## Arabidopsis thaliana (thale cress) hypothetical protein (At5g04440)

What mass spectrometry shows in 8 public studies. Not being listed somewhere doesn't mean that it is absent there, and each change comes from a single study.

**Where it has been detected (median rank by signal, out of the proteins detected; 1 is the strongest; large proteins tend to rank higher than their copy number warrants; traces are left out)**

- seedling: no. 2800 of 5200 (4 studies, 2600 to 4700)
- whole plant: no. 3400 of 4900 (3 studies, 2700 to 4000)

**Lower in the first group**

- leaves of 28-day-old Arabidopsis thaliana plants | pNHP1 line vs wild type | 2.4-fold (n=3)
- leaves of 28-day-old Arabidopsis thaliana plants | pNHP2 line vs wild type | 2.7-fold (n=3)
- seedlings of Arabidopsis thaliana Col-0 | 150 mM NaCl for 2 days vs untreated, in Col-0 | quantified only in Col-0 control (n=3)
- Arabidopsis thaliana plants | nitrogen starvation vs control with nitrogen, in atg5 knockout | 7.7-fold (n=4)
- Arabidopsis thaliana plants | nitrogen starvation vs control with nitrogen, in atg7 knockout | 4.1-fold (n=4)
- Arabidopsis thaliana plants | nitrogen starvation vs control with nitrogen, in atg8 nine-gene mutant | 4.6-fold (n=4)